myl6 (Myosin, light chain 6, alkali, smooth muscle and non-muscle), Danio rerio [E9QB41]

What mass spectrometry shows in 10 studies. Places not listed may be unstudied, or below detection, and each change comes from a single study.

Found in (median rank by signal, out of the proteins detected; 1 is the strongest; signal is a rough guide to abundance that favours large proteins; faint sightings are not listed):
- larval trunk	#190 of 5700 (1 study)
- liver	#240 of 5200 (1 study)
- larva	#510 of 6000 (1 study)
- PAC2 cells	#1100 of 6400 (1 study)
- embryo	#1100 of 3800 (1 study)
- atrium	#1400 of 5300 (1 study)
- heart	#660 of 1200 (1 study)
- endothelial cells	#1000 of 2000 (1 study)
- gastrointestinal tract	#1000 of 1700 (1 study)
- ventricle	#2300 of 5000 (1 study)

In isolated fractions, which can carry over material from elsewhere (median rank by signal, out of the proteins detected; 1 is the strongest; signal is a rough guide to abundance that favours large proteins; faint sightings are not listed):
- lens, cortex	#350 of 1600 (1 study)
- lens, nucleus	#360 of 1500 (1 study)

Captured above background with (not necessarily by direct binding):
- AHA-labeled (4 mM, 48 h) vs unlabeled control — BONCAT (DBCO-agarose click) pull-downs from whole zebrafish larvae — quantified only in AHA 48 h (n=3)